Title: Proteome of mouse Hoxb8 myeloid progenitors before neutrophil differentiation (control cells) [1-198 of 4757]

Hoxb8 cells are mouse myeloid progenitors kept proliferating by a conditionally active Hoxb8 transgene. When Hoxb8 is switched off, they differentiate into neutrophils. These are control cells of a study of Scamp3 knockouts, sampled at day 0 before differentiation began. Whole-cell lysates were measured by label-free mass spectrometry.

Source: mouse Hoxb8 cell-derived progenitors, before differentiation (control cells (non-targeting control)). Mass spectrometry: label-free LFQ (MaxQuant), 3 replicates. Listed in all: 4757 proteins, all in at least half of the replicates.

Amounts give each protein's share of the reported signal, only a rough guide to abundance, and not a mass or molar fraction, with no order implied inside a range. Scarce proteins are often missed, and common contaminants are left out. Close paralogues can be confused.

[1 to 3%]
• H2bc12/H2bc4/H2bc9/…
• H4c1
• Hist1h2ap/Hist1h2ao/Hist1h2an/…

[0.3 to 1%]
• Acta1/Actc1/Acta2/…
• Actb
• Actbl2
• Calr
• Cfl1
• Cse1l
• Eef1a1
• Eno1
• Gapdh
• H1-2
• H1-5
• H3-3a/H3-5
• Hnrnpa2b1
• Hsp90ab1
• Hspa5
• Hspa8
• Hspd1
• Mdh2
• Mpo
• Naca
• Ncl
• Npm1
• Pdia3
• Pgam1
• Ppia
• Ptbp1
• Rplp1
• Rplp2
• Rps27a
• Rps5
• Set
• Trmt112
• Tuba1b
• Tubb4b
• Tubb5
• Txn
• Ywhae
• Ywhaz

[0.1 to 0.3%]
• Ahcy
• Ahsa1
• Aldoa
• Anp32a
• Anp32b
• Anp32e
• Anxa1
• Arhgdia
• Arhgdib
• Atp5f1a
• Atp5f1b
• Banf1
• C1qbp
• Ca2
• Calm3/Calm2/Calm1
• Canx
• Cct2
• Cct3
• Cct5
• Cct6a
• Cct8
• Chd2
• Clic1
• Coro1a
• Cox5a
• Ctsg
• Cyrib
• Ddx5
• Eef1b
• Eef1d
• Eef1g
• Eef2
• Eif4a1
• Eif5a
• Fau
• Fermt3
• Flnb
• Gdi2
• Gm2a
• Gpi
• H1-4
• H2az2/H2az1
• H3c2
• Hmgb1
• Hmgb2
• Hnrnpa3
• Hnrnpab
• Hnrnpd
• Hnrnpf
• Hnrnpk
• Hnrnpu
• Hsp90aa1
• Hsp90b1
• Hspa9
• Hspe1
• Idh2
• Irf2bp2
• Itch
• Kpnb1
• Lcp1
• Ldha
• Lgals1
• Macroh2a1
• Mif
• Morc3
• Mtco2
• Myh9
• Nap1l1
• Nme2
• Nup85
• P4hb
• Pabpc1
• Pcbp1
• Pcna
• Pdia6
• Pebp1
• Pfn1
• Pgd
• Pgk1
• Pkm
• Ptges3
• Ptma
• Rac2
• Rack1
• Ran/Rasl2-9
• Ranbp1
• Rbbp7
• Rpl10/Rpl10l
• Rpl10a
• Rpl11
• Rpl12
• Rpl13
• Rpl13a
• Rpl14
• Rpl15
• Rpl17
• Rpl18
• Rpl19
• Rpl22
• Rpl23
• Rpl23a
• Rpl24
• Rpl26
• Rpl27a
• Rpl3
• Rpl31
• Rpl35
• Rpl38
• Rpl4
• Rpl6
• Rpl7
• Rpl7a
• Rpl8
• Rplp0
• Rps10
• Rps11
• Rps12
• Rps13
• Rps14
• Rps15a
• Rps16
• Rps18
• Rps19
• Rps2
• Rps20
• Rps25
• Rps26
• Rps28
• Rps3
• Rps3a
• Rps4x
• Rps6
• Rps7
• Rps8
• Rps9
• Rpsa
• Serbp1
• Sfpq
• Slc25a5
• Sod1
• Srrm2
• Srsf2
• Stip1
• Stmn1
• Sumo2
• Tagln2
• Tkt
• Tmsb4x
• Tpi1
• Tpt1
• Tuba4a
• Vcp
• Vim
• Washc4
• Ybx1
• Ywhab
• Ywhaq

Histones, actin, tubulin, chaperones and ribosomal proteins lead the list, as expected for dividing cells. Myeloperoxidase is already among the most abundant proteins, consistent with an early granulocyte precursor that fills azurophil granules.